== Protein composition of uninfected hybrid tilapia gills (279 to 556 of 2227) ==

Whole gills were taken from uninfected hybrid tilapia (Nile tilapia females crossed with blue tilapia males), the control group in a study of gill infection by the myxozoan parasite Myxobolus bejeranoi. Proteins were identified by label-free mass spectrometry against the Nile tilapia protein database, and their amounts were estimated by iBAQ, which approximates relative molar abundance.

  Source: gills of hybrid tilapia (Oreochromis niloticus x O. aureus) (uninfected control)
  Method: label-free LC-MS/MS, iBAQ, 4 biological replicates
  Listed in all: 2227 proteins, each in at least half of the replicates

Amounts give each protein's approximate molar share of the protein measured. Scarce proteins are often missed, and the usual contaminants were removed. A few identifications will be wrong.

  14-3-3 protein b (ywhaqb) [ENSONIP00000004668.1]: 490 ppm
  histone H2A.V (h2az2a) [ENSONIP00000038643.1]: 490 ppm
  myotrophin (mtpn) [ENSONIP00000045355.1]: 490 ppm
  ENSONIP00000011607.2: 490 ppm
  eukaryotic transla (eef1g) [ENSONIP00000006521.1]: 480 ppm
  myosin regulatory (mylpfb) [ENSONIP00000058485.1]: 480 ppm
  glucose-6-phosphate is (gpia) [ENSONIP00000058532.1]: 470 ppm
  carbonic anhydrase I (ca2) [ENSONIP00000008037.2]: 470 ppm
  ENSONIP00000068278.1: 470 ppm
  glutamate dehydro (glud1b) [ENSONIP00000079276.1]: 470 ppm
  ENSONIP00000031906.1: 470 ppm
  ATP synthase memb (atp5mf) [ENSONIP00000010681.2]: 470 ppm
  serine and argini (srsf3a) [ENSONIP00000005315.2]: 470 ppm
  valosin containing (vcp) [ENSONIP00000017187.1]: 460 ppm
  eukaryotic trans (eef1b2) [ENSONIP00000022234.2]: 460 ppm
  filamin A, alpha ( (FLNA) [ENSONIP00000022580.2]: 460 ppm
  protein NDRG1 (ndrg1a) [ENSONIP00000037557.1]: 460 ppm
  uncharacterized LOC100711401 (ENSONIP00000043087.1): 460 ppm
  RAB1A, member RA (rab1ab) [ENSONIP00000057529.1]: 460 ppm
  keratin, type II cytoskeletal 8 (ENSONIP00000024400.1): 450 ppm
  capping actin pro (CAPZA2) [ENSONIP00000042987.1]: 450 ppm
  cell division co (cdc42l) [ENSONIP00000044350.1]: 450 ppm
  signal peptidase comp (spcs3) [ENSONIP00000056439.1]: 450 ppm
  aconitase 2 (aco2) [ENSONIP00000024783.2]: 450 ppm
  cytochrome c oxid (NDUFA4) [ENSONIP00000034404.1]: 450 ppm
  talin 1 (tln1) [ENSONIP00000014595.2]: 440 ppm
  ras-related protein rab7 (ENSONIP00000079474.1): 440 ppm
  serine protease (serpina7) [ENSONIP00000013546.2]: 430 ppm
  uveal autoantigen w (UACA) [ENSONIP00000027467.1]: 430 ppm
  ribosomal protein (rpl27) [ENSONIP00000012232.1]: 430 ppm
  lumican (lum) [ENSONIP00000073422.1]: 430 ppm
  N-acylethanolamine (NAAA) [ENSONIP00000033001.1]: 420 ppm
  kininogen-1 (ENSONIP00000010533.1): 420 ppm
  protein SET (setb) [ENSONIP00000014201.2]: 420 ppm
  far upstream eleme (fubp1) [ENSONIP00000023140.2]: 420 ppm
  ATP synthase memb (atp5mea) [ENSONIP00000004636.2]: 420 ppm
  eukaryotic initiati (eif4a1a) [ENSONIP00000000771.2]: 420 ppm
  L-rhamnose-binding lectin SML (ENSONIP00000023918.2): 420 ppm
  transketolase b (tktb) [ENSONIP00000015587.2]: 420 ppm
  heat shock protei (hsp90b1) [ENSONIP00000033403.1]: 410 ppm
  LIM and SH3 protein (lasp1) [ENSONIP00000071952.1]: 410 ppm
  collagen alpha-2(VI (COL6A2) [ENSONIP00000019695.1]: 410 ppm
  ATP-dependent RNA he (DDX39A) [ENSONIP00000075306.1]: 410 ppm
  UDP-glucose 6-dehydr (ugdh) [ENSONIP00000040935.1]: 400 ppm
  lipocalin (zgc:153704) [ENSONIP00000071629.1]: 400 ppm
  beta-galactoside-binding lectin (ENSONIP00000002615.2): 400 ppm
  proteasome activator (psme2) [ENSONIP00000008350.1]: 400 ppm
  creatine kinase M-t (CKM) [ENSONIP00000009727.2]: 390 ppm
  glia maturation fac (gmfb) [ENSONIP00000056862.1]: 390 ppm
  myosin light chai (mylpfa) [ENSONIP00000036540.1]: 380 ppm
  ENSONIP00000018221.2: 380 ppm
  SNU13 homolog, sma (snu13a) [ENSONIP00000032295.1]: 380 ppm
  voltage dependent (vdac1) [ENSONIP00000065777.1]: 380 ppm
  ATPase H+ trans (atp6v1g1) [ENSONIP00000045481.1]: 380 ppm
  septin 7b (septin7b) [ENSONIP00000069444.1]: 370 ppm
  cyclin dependent ki (CDK18) [ENSONIP00000043495.1]: 370 ppm
  troponin I, fast s (tnni2a.4) [ENSONIP00000064104.1]: 370 ppm
  macrophage migration (mif) [ENSONIP00000048340.1]: 370 ppm
  proliferating cell (pcna) [ENSONIP00000070559.1]: 370 ppm
  ATP synthase F1 (atp5f1c) [ENSONIP00000022591.2]: 360 ppm
  SEC61 translocon (sec61b) [ENSONIP00000069829.1]: 360 ppm
  ribophorin I (rpn1) [ENSONIP00000060952.1]: 360 ppm
  cofilin 1 (cfl1) [ENSONIP00000006848.2]: 360 ppm
  guanine nucleotide (gnai2a) [ENSONIP00000023941.1]: 360 ppm
  ribosomal protein (rps15) [ENSONIP00000063462.1]: 360 ppm
  ENSONIP00000072519.1: 350 ppm
  adenylate kinase 1 (ak1) [ENSONIP00000018869.2]: 350 ppm
  type-4 ice-structuring protein (ENSONIP00000076625.1): 350 ppm
  Oreochromis nilotic (col1a1) [ENSONIP00000008023.2]: 350 ppm
  ENSONIP00000037257.1: 350 ppm
  phosphatidylethano (pebp1) [ENSONIP00000013284.1]: 350 ppm
  heterogeneous n (hnrnpaba) [ENSONIP00000016645.1]: 350 ppm
  myosin light chain (MYL2) [ENSONIP00000024475.2]: 350 ppm
  uncharacterized LOC109194303 (ENSONIP00000058143.1): 340 ppm
  actinin alpha 3 (actn3a) [ENSONIP00000029007.1]: 340 ppm
  cell division cycle 42 (ENSONIP00000037546.1): 340 ppm
  beta-2-microglobulin (ENSONIP00000057098.1): 340 ppm
  ribosomal protein L (rpl35) [ENSONIP00000030133.1]: 340 ppm
  fetuin-B (ENSONIP00000040491.1): 340 ppm
  NADH:ubiquinone o (ndufb4) [ENSONIP00000078328.1]: 340 ppm
  RAB41, member RAS o (RAB41) [ENSONIP00000059182.1]: 340 ppm
  RAB10, member RAS (rab10) [ENSONIP00000079078.1]: 330 ppm
  phosphoglycerate m (pgam1) [ENSONIP00000060300.1]: 330 ppm
  Oreochromis niloti (cct2) [ENSONIP00000052610.1]: 330 ppm
  myosin light chain 4 (ENSONIP00000026300.1): 330 ppm
  aldehyde dehy (aldh9a1a.1) [ENSONIP00000054885.1]: 320 ppm
  cytochrome c oxi (COX7A2) [ENSONIP00000023593.1]: 320 ppm
  trifunctional en (hadhab) [ENSONIP00000075526.1]: 320 ppm
  ENSONIP00000072328.1: 320 ppm
  major vault protein (mvp) [ENSONIP00000027997.1]: 320 ppm
  ENSONIP00000064367.1: 320 ppm
  fibronectin 1b (fn1b) [ENSONIP00000047633.1]: 320 ppm
  protein phosph (ppp2r1bb) [ENSONIP00000007716.2]: 320 ppm
  ribosomal protein (rpl35a) [ENSONIP00000054848.1]: 320 ppm
  chaperonin containi (cct3) [ENSONIP00000019271.1]: 320 ppm
  junction plakoglobi (jupa) [ENSONIP00000023673.1]: 320 ppm
  troponin C, skelet (TNNC2) [ENSONIP00000002023.2]: 320 ppm
  tumor protein D52 (tpd52) [ENSONIP00000057449.1]: 310 ppm
  acyl-CoA dehydrog (acadm) [ENSONIP00000045399.1]: 310 ppm
  granzyme K (ENSONIP00000017898.2): 310 ppm
  hyaluronan binding protein 2 (ENSONIP00000059866.1): 310 ppm
  calpain-2 catalyti (capn1b) [ENSONIP00000009164.2]: 310 ppm
  ras-related prot (rab5ab) [ENSONIP00000035336.1]: 310 ppm
  lactate dehydrogena (ldha) [ENSONIP00000044766.1]: 310 ppm
  ENSONIP00000041484.1: 310 ppm
  t-complex 1 (tcp1) [ENSONIP00000016653.1]: 300 ppm
  cytochrome b-c1 (uqcrc2b) [ENSONIP00000024987.1]: 300 ppm
  ABRA C-terminal lik (heca) [ENSONIP00000007124.1]: 300 ppm
  G protein subunit (gnb1a) [ENSONIP00000039325.1]: 300 ppm
  proteasome 20S sub (psma1) [ENSONIP00000051152.1]: 300 ppm
  plastin 3 (PLS3) [ENSONIP00000076434.1]: 300 ppm
  NPC intracellular (npc2.1) [ENSONIP00000025416.1]: 300 ppm
  ubiquitin-conjugati (ube2nb) [ENSONIP00000060489.1]: 300 ppm
  cytochrome c oxida (cox6b1) [ENSONIP00000025108.1]: 300 ppm
  abl interactor 1 (abi1a) [ENSONIP00000048197.1]: 300 ppm
  tryptase-2 (ENSONIP00000034662.1): 290 ppm
  serine/arginine-r (srsf2b) [ENSONIP00000011849.2]: 290 ppm
  palmitoyl-protein t (ppt1) [ENSONIP00000076858.1]: 290 ppm
  transmembrane p24 t (tmed10) [ENSONIP00000069464.1]: 290 ppm
  RAN binding protei (ranbp1) [ENSONIP00000047772.1]: 290 ppm
  serine and argini (srsf6a) [ENSONIP00000002413.2]: 290 ppm
  ribophorin II (rpn2) [ENSONIP00000026903.1]: 290 ppm
  peroxiredoxin 5 (prdx5) [ENSONIP00000038502.1]: 290 ppm
  protein disulfide (pdia6) [ENSONIP00000054910.1]: 290 ppm
  tubulin folding cof (tbca) [ENSONIP00000019461.1]: 290 ppm
  erythrocyte ban (stoml3b) [ENSONIP00000049536.1]: 290 ppm
  cytidine/uridine m (cmpk1) [ENSONIP00000074525.1]: 280 ppm
  putative amin (zgc:152830) [ENSONIP00000018150.2]: 280 ppm
  EH-domain containin (ehd1a) [ENSONIP00000006634.2]: 280 ppm
  glia maturation fac (GMFG) [ENSONIP00000016510.2]: 280 ppm
  prosaposin (psap) [ENSONIP00000036906.1]: 280 ppm
  peptidylprolyl is (ppil3) [ENSONIP00000041138.1]: 280 ppm
  karyopherin subunit (kpnb1) [ENSONIP00000027712.1]: 280 ppm
  hexosaminidase subun (hexb) [ENSONIP00000026937.1]: 280 ppm
  acyl-CoA-binding protein (ENSONIP00000039810.1): 280 ppm
  small nuclear rib (snrpd1) [ENSONIP00000068638.1]: 280 ppm
  CD59 glycoprotein (ENSONIP00000060357.1): 280 ppm
  ubiquitin-like mod (uba1) [ENSONIP00000015569.2]: 280 ppm
  ribosomal protein (RPS20) [ENSONIP00000034982.1]: 270 ppm
  KH domain-contain (khdrbs1a) [ENSONIP00000015388.2]: 270 ppm
  collagen, type X (COL12A1) [ENSONIP00000060127.1]: 270 ppm
  ATPase, H+ tran (atp6v1ba) [ENSONIP00000059504.1]: 270 ppm
  ADP-ribosylation factor 1 (ENSONIP00000045263.1): 270 ppm
  tol-Pal system pro (s100u) [ENSONIP00000024837.2]: 270 ppm
  twinfilin actin bin (twf1a) [ENSONIP00000010986.1]: 270 ppm
  dihydropyrimidin (dpysl3) [ENSONIP00000062250.1]: 270 ppm
  ribosomal protein L38 (RPL38) [ENSONIP00000010059.2]: 270 ppm
  septin-8-A (septin8a) [ENSONIP00000038160.1]: 270 ppm
  C_TRINITY_DN8772_c0_g1_i1_i1.p1: 270 ppm
  ATP synthase per (atp5pb) [ENSONIP00000003085.2]: 270 ppm
  ribosomal protein (rpl36a) [ENSONIP00000003116.2]: 270 ppm
  uncharacterized LOC100699500 (ENSONIP00000070520.1): 270 ppm
  prohibitin (phb) [ENSONIP00000001167.2]: 270 ppm
  calpain small sub (capns1b) [ENSONIP00000036942.1]: 270 ppm
  FAU ubiquitin like an (faua) [ENSONIP00000040769.1]: 260 ppm
  dihydrolipoamide dehyd (dldh) [ENSONIP00000074440.1]: 260 ppm
  chaperonin contain (cct8) [ENSONIP00000006085.2]: 260 ppm
  phosphoglucomutase (pgm1) [ENSONIP00000047737.1]: 260 ppm
  annexin A11 (anxa11a) [ENSONIP00000058075.1]: 260 ppm
  carbonyl reductase (ENSONIP00000001959.2): 260 ppm
  caveolae-associat (cavin1b) [ENSONIP00000045592.1]: 260 ppm
  ADP-ribosylation fa (arf5) [ENSONIP00000009573.2]: 250 ppm
  peroxiredoxin 3 (prdx3) [ENSONIP00000058495.1]: 250 ppm
  proteasome 20S sub (psma5) [ENSONIP00000024314.1]: 250 ppm
  ubiquitin conjuga (ube2v2) [ENSONIP00000059944.1]: 250 ppm
  carboxylesterase 5A (ENSONIP00000076527.1): 250 ppm
  myosin light chain (myl13) [ENSONIP00000011890.1]: 250 ppm
  myeloid-specific pero (mpx) [ENSONIP00000004478.2]: 250 ppm
  ras-related C3 botu (rac1b) [ENSONIP00000059167.1]: 250 ppm
  coagulation factor (f13a1b) [ENSONIP00000016280.2]: 250 ppm
  aspartate aminotransf (GOT1) [ENSONIP00000000342.2]: 250 ppm
  annexin A3 (ENSONIP00000004871.1): 250 ppm
  histone-binding pro (rbbp4) [ENSONIP00000046654.1]: 250 ppm
  lamin B receptor (lbr) [ENSONIP00000014369.2]: 240 ppm
  EF-hand domain fam (efhd2) [ENSONIP00000022684.2]: 240 ppm
  sialic acid synthas (nansa) [ENSONIP00000020437.2]: 240 ppm
  septin-9 (septin9b) [ENSONIP00000022834.2]: 240 ppm
  arginyl-tRNA synth (rars1) [ENSONIP00000061484.1]: 240 ppm
  cathepsin Z (ctsz) [ENSONIP00000056620.1]: 240 ppm
  proliferation-as (pa2g4b) [ENSONIP00000015309.1]: 240 ppm
  complement C9 (c9) [ENSONIP00000014005.2]: 240 ppm
  glutaredoxin 3 (glrx3) [ENSONIP00000026149.1]: 240 ppm
  cytochrome c oxida (cox6a1) [ENSONIP00000014104.2]: 240 ppm
  cytochrome c oxidas (COX5B) [ENSONIP00000015853.2]: 240 ppm
  catalase (cat) [ENSONIP00000075488.1]: 240 ppm
  NADH:ubiquinone (ndufa2) [ENSONIP00000066567.1]: 240 ppm
  ELAV-like protein 1 (ENSONIP00000004010.1): 240 ppm
  glutathione peroxidase 1 (ENSONIP00000056171.1): 230 ppm
  elongation facto (eef1da) [ENSONIP00000062020.1]: 230 ppm
  14-3-3 protein gam (YWHAG) [ENSONIP00000069803.1]: 230 ppm
  galectin-3 (lgals3b) [ENSONIP00000014778.2]: 230 ppm
  troponin T2d, car (tnnt2d) [ENSONIP00000010898.2]: 230 ppm
  tpd52 like 2b (tpd52l2b) [ENSONIP00000047946.1]: 230 ppm
  apoptosis-associa (pycard) [ENSONIP00000002766.2]: 230 ppm
  actin related pro (arpc2) [ENSONIP00000045321.1]: 230 ppm
  flotillin 2 (flot2a) [ENSONIP00000058635.1]: 230 ppm
  hydroxyacyl-CoA de (hadhb) [ENSONIP00000046885.1]: 230 ppm
  ENSONIP00000027112.1: 230 ppm
  early endosome anti (EEA1) [ENSONIP00000047567.1]: 230 ppm
  ubiquinol-cytochr (uqcrb) [ENSONIP00000003200.2]: 230 ppm
  ceruloplasmin (cp) [ENSONIP00000010478.1]: 230 ppm
  elongin C (eloc) [ENSONIP00000051892.1]: 230 ppm
  lamina-associated p (tmpob) [ENSONIP00000046646.1]: 220 ppm
  ENSONIP00000059845.1: 220 ppm
  proteasome 20S subun (psma3) [ENSONIP00000043305.1]: 220 ppm
  serine and argin (srsf5a) [ENSONIP00000077198.1]: 220 ppm
  tropomodulin 2 (tmod2) [ENSONIP00000046874.1]: 220 ppm
  biglycan (bgnb) [ENSONIP00000077488.1]: 220 ppm
  hydroxysteroid 1 (hsd17b10) [ENSONIP00000029937.1]: 220 ppm
  myosin-6 (smyhc1) [ENSONIP00000054139.1]: 220 ppm
  proline and arginin (PRELP) [ENSONIP00000024272.1]: 220 ppm
  lectin (ENSONIP00000054827.1): 220 ppm
  NADH:ubiquinone (ndufb10) [ENSONIP00000021715.1]: 220 ppm
  flotillin-1 (flot1b) [ENSONIP00000038960.1]: 220 ppm
  heterogeneous (syncripl) [ENSONIP00000055434.1]: 220 ppm
  calcium/calmodulin-dependent protein (ENSONIP00000014781.2): 220 ppm
  staphylococcal nucl (snd1) [ENSONIP00000072484.1]: 220 ppm
  proteolipid prote (plp2b) [ENSONIP00000071589.1]: 220 ppm
  clathrin heavy chain (cltca) [ENSONIP00000056980.1]: 220 ppm
  transaldolase 1 (taldo1) [ENSONIP00000007303.1]: 210 ppm
  lysozyme C (LYZ) [ENSONIP00000049009.1]: 210 ppm
  peptidylprolyl iso (ppil1) [ENSONIP00000046148.1]: 210 ppm
  ubiquinol-cytochro (uqcrc1) [ENSONIP00000043435.1]: 210 ppm
  pyruvate dehydro (pdha1a) [ENSONIP00000045434.1]: 210 ppm
  SUB1 regulator of transcription (ENSONIP00000017543.1): 210 ppm
  myosin heavy chain, fast skeletal mu (ENSONIP00000038910.1): 210 ppm
  protein-arginine d (padi2) [ENSONIP00000069809.1]: 210 ppm
  KRAS proto-oncogene (KRAS) [ENSONIP00000037168.1]: 210 ppm
  profilin 2 (pfn2a) [ENSONIP00000038419.1]: 210 ppm
  electron transfer f (etfa) [ENSONIP00000067048.1]: 210 ppm
  complement factor B (ENSONIP00000006200.1): 210 ppm
  grancalcin (gca) [ENSONIP00000068556.1]: 210 ppm
  ADP/ATP transloca (SLC25A6) [ENSONIP00000027191.1]: 210 ppm
  vinculin b (vclb) [ENSONIP00000073818.1]: 210 ppm
  protein-glutamine (tgm2b) [ENSONIP00000065019.1]: 210 ppm
  drebrin like (dbnlb) [ENSONIP00000051435.1]: 210 ppm
  abhydrolase domai (abhd14b) [ENSONIP00000005038.1]: 210 ppm
  progesterone rece (pgrmc1) [ENSONIP00000021860.2]: 210 ppm
  NAD(P) transhydrogen (nnt) [ENSONIP00000004618.2]: 210 ppm
  aldehyde dehydroge (aldh2.2) [ENSONIP00000041486.1]: 210 ppm
  GLI pathogenesis-related 2 (ENSONIP00000053318.1): 200 ppm
  U6 snRNA-associated Sm-like protein (ENSONIP00000026671.1): 200 ppm
  serine and argin (srsf7a) [ENSONIP00000001714.2]: 200 ppm
  creatine kinase B (ckba) [ENSONIP00000015643.2]: 200 ppm
  annexin A2a (anxa2a) [ENSONIP00000019247.2]: 200 ppm
  serine/threonine- (ppp1cab) [ENSONIP00000014488.1]: 200 ppm
  tropomyosin alpha-1 (TPM4) [ENSONIP00000074594.1]: 200 ppm
  ubiquinol-cytochr (uqcrc2a) [ENSONIP00000036081.1]: 200 ppm
  ATPase H+ transp (ATP6V1A) [ENSONIP00000071953.1]: 200 ppm
  NADH:ubiquinone oxid (ndufa5) [ENSONIP00000017844.1]: 200 ppm
  PDZ and LIM doma (pdlim1) [ENSONIP00000012986.2]: 200 ppm
  tubulin, alpha 1c (tuba1c) [ENSONIP00000078894.1]: 190 ppm
  protein kinase (prkar2aa) [ENSONIP00000002205.2]: 190 ppm
  vesicle-associated (VAPB) [ENSONIP00000068607.1]: 190 ppm
  antioxidant 1 copper (atox1) [ENSONIP00000037847.1]: 190 ppm
  thioredoxin (ENSONIP00000016241.2): 190 ppm
  intermediate filament protein ON3 (ENSONIP00000001198.2): 190 ppm
  cysteine-rich prot (crip2) [ENSONIP00000051279.1]: 190 ppm
  prostate stem cell antigen (ENSONIP00000016963.1): 190 ppm
  transmembrane p24 tra (tmed9) [ENSONIP00000028524.1]: 190 ppm
  zgc:171772 [ENSONIP00000032425.1]: 190 ppm
  alpha-actinin-4 (ACTN4) [ENSONIP00000001664.2]: 190 ppm
  RAB2A, member RAS o (rab2a) [ENSONIP00000037977.1]: 190 ppm
  ras-related protei (ralbb) [ENSONIP00000004532.1]: 190 ppm
  phosphorylase, gl (pygma) [ENSONIP00000035070.1]: 190 ppm
  prothrombin (f2) [ENSONIP00000049990.1]: 190 ppm
  aggrecan b (ENSONIP00000019680.2): 190 ppm
  sarcalumenin (srl) [ENSONIP00000006524.2]: 180 ppm
  NADH:ubiquinone o (NDUFB1) [ENSONIP00000077071.1]: 180 ppm
  Oreochromis nilotic (col1a1b) [ENSONIP00000060126.1]: 180 ppm
  ENSONIP00000026251.2: 180 ppm
  programmed cell dea (pdcd5) [ENSONIP00000007128.2]: 180 ppm
  chitotriosidase-1 (ENSONIP00000055101.1): 180 ppm
  Oreochromis nilot (rpl32) [ENSONIP00000077516.1]: 180 ppm
  catenin (cadherin- (ctnna1) [ENSONIP00000067504.1]: 180 ppm
  aldehyde dehydro (aldh7a1) [ENSONIP00000026118.2]: 180 ppm
  SAP domain containi (sarnp) [ENSONIP00000020808.2]: 180 ppm
  ENSONIP00000063677.1: 180 ppm